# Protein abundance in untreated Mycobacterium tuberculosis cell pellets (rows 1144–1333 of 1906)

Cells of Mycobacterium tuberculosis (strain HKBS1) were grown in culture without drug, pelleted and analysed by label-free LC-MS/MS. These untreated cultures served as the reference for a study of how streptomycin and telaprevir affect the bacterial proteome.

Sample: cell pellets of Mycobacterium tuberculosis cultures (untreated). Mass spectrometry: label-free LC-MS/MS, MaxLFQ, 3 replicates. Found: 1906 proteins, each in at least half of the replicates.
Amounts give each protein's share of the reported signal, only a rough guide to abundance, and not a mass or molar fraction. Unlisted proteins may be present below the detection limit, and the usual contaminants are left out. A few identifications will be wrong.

  Rv1060 – Unknown protein [CCP43811.1] [0.014%]
  Rv2680 – Conserved protein [CCP45478.1] [0.014%]
  trpG – Anthranilate synthase component 2 [P9WN35] [0.014%]
  Rv2715 – Uncharacterized protein Rv2715 [P9WNH3] [0.014%]
  Rv2609c – Probable conserved membrane protein [CCP45406.1] [0.014%]
  purN – Phosphoribosylglycinamide formyltransferase [P9WHM5] [0.014%]
  Rv1711 – Uncharacterized RNA pseudouridine synthase Rv1711 [P9WHQ1] [0.014%]
  thrC – Threonine synthase [P9WG59] [0.014%]
  Rv2134c – Conserved protein [CCP44909.1] [0.014%]
  fprA – NADPH-ferredoxin reductase FprA [P9WIQ3] [0.014%]
  Rv1312 – Uncharacterized protein Rv1312 [P9WM29] [0.014%]
  Rv0769 – Uncharacterized oxidoreductase Rv0769 [P9WGQ9] [0.014%]
  Rv0133 – GCN5-related N-acetyltransferase [CCP42858.1] [0.014%]
  Rv1830 – Uncharacterized HTH-type transcriptional regulator Rv1830 [P9WME5] [0.014%]
  ponA1 – Penicillin-binding protein 1A [P71707] [0.014%]
  fadE1 – Probable acyl-CoA dehydrogenase FadE1 [CCP42856.1] [0.014%]
  nusB – Transcription antitermination protein NusB [P9WIV1] [0.014%]
  hisG – ATP phosphoribosyltransferase [P9WMN1] [0.014%]
  trmB – tRNA (guanine-N(7)-)-methyltransferase [P9WFY9] [0.014%]
  Rv0495c – Probable redox regulatory protein Rv0495c [P9WKU5] [0.014%]
  hemA – Glutamyl-tRNA reductase [P9WMP7] [0.014%]
  hisF – Imidazole glycerol phosphate synthase subunit HisF [P9WMM3] [0.014%]
  Rv1508c – Probable membrane protein [CCP44271.1] [0.014%]
  Rv1428c – Conserved hypothetical protein [CCP44187.1] [0.014%]
  Rv0538 – Possible conserved membrane protein [CCP43276.1] [0.014%]
  Rv3218 – Conserved protein [CCP46034.1] [0.014%]
  fadD12 – Possible long-chain-fatty-acid--CoA ligase FadD12 (fatty-acid-CoA synthetase) (fatty-acid-CoA synthase) [CCP44186.1] [0.014%]
  Rv3579c – Uncharacterized tRNA/rRNA methyltransferase Rv3579c [P9WFY5] [0.014%]
  aroA – 3-phosphoshikimate 1-carboxyvinyltransferase [P9WPY5] [0.014%]
  Rv1132 – Conserved membrane protein [CCP43886.1] [0.014%]
  dxs – 1-deoxy-D-xylulose-5-phosphate synthase [P9WNS3] [0.014%]
  Rv0120c – Elongation factor G-like protein [P9WNM9] [0.014%]
  Rv2326c – Uncharacterized ABC transporter ATP-binding protein Rv2326c [P9WQI7] [0.014%]
  Rv2426c – Conserved hypothetical protein [CCP45217.1] [0.014%]
  mycP2 – Mycosin-2 [O05458] [0.014%]
  Rv2082 – Uncharacterized protein Rv2082 [Q10690] [0.014%]
  fadD30 – Probable long-chain-fatty-acid--AMP ligase FadD30 [P9WQ57] [0.013%]
  folK – 2-amino-4-hydroxy-6-hydroxymethyldihydropteridine pyrophosphokinase [P9WNC7] [0.013%]
  nadE – Glutamine-dependent NAD(+) synthetase [P9WJJ3] [0.013%]
  espG1 – ESX-1 secretion-associated protein EspG1 [P96210] [0.013%]
  nrdF2 – Ribonucleoside-diphosphate reductase subunit beta nrdF2 [P9WH71] [0.013%]
  pyrE – Orotate phosphoribosyltransferase [P9WHK9] [0.013%]
  mca – Mycothiol S-conjugate amidase [P9WJN1] [0.013%]
  Rv2510c – Conserved protein [CCP45304.1] [0.013%]
  fadB4 – Probable NADPH quinone oxidoreductase FadB4 (NADPH:quinone reductase) (zeta-crystallin) [CCP45952.1] [0.013%]
  Rv2286c – Uncharacterized protein Rv2286c [P9WLE7] [0.013%]
  Rv2850c – Uncharacterized protein Rv2850c [P9WPR3] [0.013%]
  rimP – Ribosome maturation factor RimP [P9WH17] [0.013%]
  der – GTPase Der [P9WNL3] [0.013%]
  echA5 – Probable enoyl-CoA hydratase EchA5 (enoyl hydrase) (unsaturated acyl-CoA hydratase) (crotonase) [CCP43418.1] [0.013%]
  recF – DNA replication and repair protein RecF [P9WHI9] [0.013%]
  Rv1156 – Conserved protein [CCP43911.1] [0.013%]
  cyp126 – Putative cytochrome P450 126 [P9WPN9] [0.013%]
  aspC – Alanine aminotransferase [P9WQ91] [0.013%]
  folE – GTP cyclohydrolase 1 [P9WN57] [0.013%]
  csm3 – CRISPR system Cms endoribonuclease Csm3 [P9WJF9] [0.013%]
  Rv2314c – Conserved protein [CCP45101.1] [0.013%]
  narX – Nitrate reductase-like protein NarX [P9WJQ1] [0.013%]
  mycP5 – Mycosin-5 [O53945] [0.013%]
  mshD – Mycothiol acetyltransferase [P9WJM7] [0.013%]
  accA1 – Biotin-dependent 3-methylcrotonyl-coenzyme A carboxylase alpha1 subunit [P9WPQ3] [0.013%]
  asnB – Putative asparagine synthetase [glutamine-hydrolyzing] [P9WN33] [0.013%]
  Rv2675c – Conserved hypothetical protein [CCP45473.1] [0.013%]
  gabD1 – Succinate-semialdehyde dehydrogenase [NADP(+)] 1 [P9WNX9] [0.013%]
  murI – Glutamate racemase [P9WPW9] [0.013%]
  Rv3399 – Putative S-adenosyl-L-methionine-dependent methyltransferase Rv3399 [P9WFH1] [0.013%]
  Rv0474 – Uncharacterized HTH-type transcriptional regulator Rv0474 [P9WMH9] [0.013%]
  Rv2851c – UPF0039 protein Rv2851c [P9WFQ5] [0.013%]
  recN – DNA repair protein RecN [P9WHI7] [0.013%]
  Rv2575 – Uncharacterized protein Rv2575 [P9WL85] [0.013%]
  Rv2263 – Possible oxidoreductase [CCP45044.1] [0.013%]
  Rv3587c – Probable conserved membrane protein [CCP46410.1] [0.013%]
  Rv1486c – Uncharacterized protein Rv1486c [P9WLX3] [0.013%]
  Rv0986 – Uncharacterized ABC transporter ATP-binding protein Rv0986 [P9WQK1] [0.013%]
  fadE21 – Probable acyl-CoA dehydrogenase FadE21 [CCP45588.1] [0.013%]
  mshC – L-cysteine:1D-myo-inositol 2-amino-2-deoxy-alpha-D-glucopyranoside ligase [P9WJM9] [0.013%]
  Rv0472c – Uncharacterized HTH-type transcriptional regulator Rv0472c [P9WMD9] [0.013%]
  lipJ – Bifunctional lipase/adenylate cyclase LipJ [O07732] [0.013%]
  Rv2003c – Uncharacterized protein Rv2003c [P9WJZ5] [0.013%]
  Rv3173c – Probable transcriptional regulatory protein (probably TetR/AcrR-family) [CCP45984.1] [0.013%]
  gpmA – 2,3-bisphosphoglycerate-dependent phosphoglycerate mutase [P9WIC9] [0.013%]
  nuoM – NADH-quinone oxidoreductase subunit M [P9WIW5] [0.013%]
  secBL – SecB-like chaperone Rv1957 [P95257] [0.013%]
  mutT4 – Putative mutator protein MutT4 [P9WIX7] [0.012%]
  fadE15 – Probable acyl-CoA dehydrogenase FadE15 [CCP44226.1] [0.012%]
  mbtE – Peptide synthetase MbtE (peptide synthase) [CCP45168.1] [0.012%]
  bkdB – 3-methyl-2-oxobutanoate dehydrogenase subunit beta [P9WIS1] [0.012%]
  epiA – Probable nucleotide-sugar epimerase EpiA [CCP44276.1] [0.012%]
  Rv3492c – Conserved hypothetical Mce associated protein [CCP46314.1] [0.012%]
  Rv2743c – Putative envelope-preserving system protein Rv2743c [I6YA50] [0.012%]
  Rv3482c – Probable conserved membrane protein [CCP46304.1] [0.012%]
  Rv0877 – Uncharacterized protein Rv0877 [P9WKR3] [0.012%]
  Rv3645 – Probable conserved transmembrane protein [CCP46468.1] [0.012%]
  recR – Recombination protein RecR [P9WHI3] [0.012%]
  glmU – Bifunctional protein GlmU [P9WMN3] [0.012%]
  ilvE – Branched-chain-amino-acid aminotransferase [P9WQ75] [0.012%]
  Rv3212 – Conserved alanine valine rich protein [CCP46028.1] [0.012%]
  idsA2 – (2E,6E)-farnesyl diphosphate synthase [O53507] [0.012%]
  echA10 – Probable enoyl-CoA hydratase EchA10 (enoyl hydrase) (unsaturated acyl-CoA hydratase) (crotonase) [CCP43897.1] [0.012%]
  mutA – Probable methylmalonyl-CoA mutase small subunit [P9WJK7] [0.012%]
  mce4C – Mce-family protein Mce4C [CCP46319.1] [0.012%]
  Rv1882c – Probable short-chain type dehydrogenase/reductase [CCP44648.1] [0.012%]
  Rv0999 – Unknown protein [CCP43749.1] [0.012%]
  mfd – Transcription-repair-coupling factor [P9WMQ5] [0.012%]
  Rv3278c – Probable conserved transmembrane protein [CCP46097.1] [0.012%]
  raaS – HTH-type transcriptional regulatory protein RaaS [O86312] [0.012%]
  Rv2553c – Probable conserved membrane protein [CCP45349.1] [0.012%]
  pknK – Serine/threonine-protein kinase PknK [P9WI65] [0.012%]
  Rv1217c – Multidrug efflux system permease protein Rv1217c [O05318] [0.012%]
  cya – Adenylate cyclase [P9WQ35] [0.012%]
  Rv1954A – Uncharacterized protein Rv1954A [P0CV86] [0.012%]
  Rv0862c – Conserved protein [CCP43610.1] [0.012%]
  Rv1707 – Probable conserved transmembrane protein [CCP44473.1] [0.012%]
  apa – Alanine and proline-rich secreted protein Apa [P9WIR7] [0.012%]
  Rv2473 – Possible alanine and proline rich membrane protein [CCP45267.1] [0.012%]
  Rv0043c – Uncharacterized HTH-type transcriptional regulator Rv0043c [P9WMG9] [0.012%]
  cydC – Probable 'component linked with the assembly of cytochrome' transport transmembrane ATP-binding protein ABC transporter CydC [CCP44384.1] [0.012%]
  Rv1977 – Conserved protein [CCP44746.1] [0.012%]
  Rv1118c – Conserved protein [CCP43872.1] [0.012%]
  Rv3404c – dTDP-4-amino-4,6-dideoxyglucose formyltransferase [P9WKZ3] [0.012%]
  rmlA – Glucose-1-phosphate thymidylyltransferase [P9WH13] [0.012%]
  aroC – Chorismate synthase [P9WPY1] [0.012%]
  Rv3376 – Phosphatase Rv3376 [P9WMS5] [0.012%]
  Rv0906 – Uncharacterized protein Rv0906 [P9WKP3] [0.012%]
  sthA – Probable soluble pyridine nucleotide transhydrogenase [P9WHH5] [0.012%]
  Rv0911 – Conserved protein [CCP43659.1] [0.012%]
  Rv2090 – 5'-3' exonuclease [P9WNU3] [0.012%]
  fadD4 – Probable fatty-acid-CoA ligase FadD4 (fatty-acid-CoA synthetase) (fatty-acid-CoA synthase) [CCP42942.1] [0.012%]
  mtrB – Sensor histidine kinase MtrB [P9WGK9] [0.012%]
  coaE – Dephospho-CoA kinase [P9WPA3] [0.012%]
  glpQ1 – Probable glycerophosphodiester phosphodiesterase 1 [P9WMU3] [0.012%]
  Rv1462 – Iron-sulfur cluster assembly SufBD family protein Rv1462 [P9WFP5] [0.012%]
  nadD – Probable nicotinate-nucleotide adenylyltransferase [P9WJJ5] [0.012%]
  oppD – Oligopeptide transport ATP-binding protein OppD [P9WQJ5] [0.012%]
  mmsB – Probable 3-hydroxyisobutyrate dehydrogenase [P9WNY5] [0.012%]
  Rv1556 – Uncharacterized HTH-type transcriptional regulator Rv1556 [P9WMD1] [0.012%]
  Rv2739c – Possible alanine rich transferase [CCP45538.1] [0.012%]
  pks5 – Mycocerosic acid synthase-like polyketide synthase [O53901] [0.012%]
  carB – Carbamoyl phosphate synthase large chain [P9WPK3] [0.012%]
  Rv1333 – Uncharacterized aminopeptidase Rv1333 [P9WM23] [0.012%]
  Rv0813c – Peroxynitrite isomerase 2 [P9WFG9] [0.012%]
  mprB – Signal transduction histidine-protein kinase/phosphatase MprB [P9WGL1] [0.012%]
  Rv1944c – Conserved protein [CCP44711.1] [0.012%]
  Rv1546 – Uncharacterized protein Rv1546 [P9WLU7] [0.012%]
  Rv0690c – Conserved hypothetical protein [CCP43433.1] [0.012%]
  ruvA – Holliday junction branch migration complex subunit RuvA [P9WGW3] [0.012%]
  Rv1069c – Conserved protein [CCP43820.1] [0.012%]
  Rv1496 – Probable GTPase Rv1496 [P9WPZ1] [0.012%]
  Rv0313 – Uncharacterized protein Rv0313 [P9WL03] [0.012%]
  Rv3773c – Conserved protein [CCP46602.1] [0.012%]
  purF – Amidophosphoribosyltransferase [P9WHQ7] [0.012%]
  Rv3005c – Conserved hypothetical protein [CCP45811.1] [0.012%]
  Rv1461 – Iron-sulfur cluster assembly SufBD family protein Rv1461 [P9WFP7] [0.012%]
  Rv0361 – Probable conserved membrane protein [CCP43091.1] [0.012%]
  dosT – Oxygen sensor histidine kinase response regulator DosT [P9WGK1] [0.012%]
  trpE – Anthranilate synthase component 1 [P9WFX3] [0.012%]
  darG – DNA ADP-ribosyl glycohydrolase [O53605] [0.011%]
  Rv2035 – Conserved hypothetical protein [CCP44808.1] [0.011%]
  purD – Phosphoribosylamine--glycine ligase [P9WHM9] [0.011%]
  thrS – Threonine--tRNA ligase [P9WFT5] [0.011%]
  xthA – Probable exodeoxyribonuclease III protein XthA (exonuclease III) (EXO III) (AP endonuclease VI) [CCP43158.1] [0.011%]
  mog – Probable molybdopterin biosynthesis Mog protein [CCP43613.1] [0.011%]
  eccE1 – ESX-1 secretion system protein EccE1 [P9WJE9] [0.011%]
  Rv2708c – Conserved hypothetical protein [CCP45506.1] [0.011%]
  Rv0526 – Possible thioredoxin protein (thiol-disulfide interchange protein) [CCP43263.1] [0.011%]
  ptkA – Tyrosine-protein kinase PtkA [P9WPI9] [0.011%]
  mbtD – Polyketide synthetase MbtD (polyketide synthase) [CCP45169.1] [0.011%]
  fadD22 – p-hydroxybenzoic acid--AMP ligase FadD22 [P9WQ61] [0.011%]
  lpqY – Trehalose-binding lipoprotein LpqY [P9WGU9] [0.011%]
  Rv3463 – Conserved protein [CCP46285.1] [0.011%]
  Rv0184 – Conserved hypothetical protein [CCP42910.1] [0.011%]
  pta – Phosphate acetyltransferase [P9WHP1] [0.011%]
  Rv3813c – Conserved protein [CCP46642.1] [0.011%]
  Rv2597 – Uncharacterized protein Rv2597 [P9WL73] [0.011%]
  fadD16 – Possible fatty-acid-CoA ligase FadD16 (fatty-acid-CoA synthetase) (fatty-acid-CoA synthase) [CCP43600.1] [0.011%]
  hisS – Histidine--tRNA ligase [P9WFV5] [0.011%]
  purK – N5-carboxyaminoimidazole ribonucleotide synthase [P9WHL9] [0.011%]
  Rv0991c – Conserved serine rich protein [CCP43741.1] [0.011%]
  Rv0567 – Probable methyltransferase/methylase [CCP43305.1] [0.011%]
  lipW – Possible esterase LipW [CCP42945.1] [0.011%]
  pknE – Serine/threonine-protein kinase PknE [P9WI77] [0.011%]
  mftF – Pre-mycofactocin glycosyltransferase [P9WMX1] [0.011%]
  Rv2368c – PhoH-like protein [P9WIA3] [0.011%]
  disA – DNA integrity scanning protein DisA [P9WNW5] [0.011%]
  Rv1687c – Probable conserved ATP-binding protein ABC transporter [CCP44452.1] [0.011%]
  lpqZ – Probable lipoprotein LpqZ [CCP44000.1] [0.011%]
  iniA – Isoniazid-induced protein IniA [P9WJ99] [0.011%]
  dagK – Diacylglycerol kinase [P9WP29] [0.011%]
  Rv2260 – Conserved hypothetical protein [CCP45041.1] [0.011%]
  narS – Sensor histidine kinase NarS [O53857] [0.011%]